Title: ddl-3, Daf-16-Dependent Longevity (WT but not daf-16 lifespan increased), Caenorhabditis elegans

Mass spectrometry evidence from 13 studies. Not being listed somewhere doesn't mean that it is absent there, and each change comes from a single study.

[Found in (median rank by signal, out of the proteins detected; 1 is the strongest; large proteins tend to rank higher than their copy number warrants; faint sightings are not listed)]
young adult; #1300 of 4900 (1 study)
gonad; #1100 of 2700 (1 study)
whole animal; #1900 of 5000 (3 studies, 1900 to 2900)
whole organism; #2600 of 4500 (3 studies, 2200 to 2800)
whole body; #2900 of 5100 (3 studies, 2400 to 3100)

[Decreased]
UV-B (60 mJ/cm2, 6 h) vs mock treatment — whole L1 larvae of Caenorhabditis elegans lin-52(n771) mutants — 1.6× (n=5)
day 6 vs day 0, wild type — insoluble protein aggregates from Caenorhabditis elegans — 2.3× (n=3)